Title: MMP1358 Ferredoxin, Methanococcus maripaludis

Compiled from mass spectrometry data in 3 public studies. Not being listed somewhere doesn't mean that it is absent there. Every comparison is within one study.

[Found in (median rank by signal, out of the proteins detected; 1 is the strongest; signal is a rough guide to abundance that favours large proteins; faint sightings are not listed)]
cultured cells (Methanococcus maripaludis with Desulfovibrio vulgaris) | no. 530 of 3000 (1 study)
cultured cells | no. 370 of 730 (3 studies, 340 to 390)

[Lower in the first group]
HR2 coculture sample 300 vs ancestral coculture, in syntrophic coculture of Methanococcus maripaludis and Desulfovibrio vulgaris: 5.4× (n=5)
HR2 coculture sample 1000 vs ancestral coculture, in syntrophic coculture of Methanococcus maripaludis and Desulfovibrio vulgaris: 5.5× (n=5)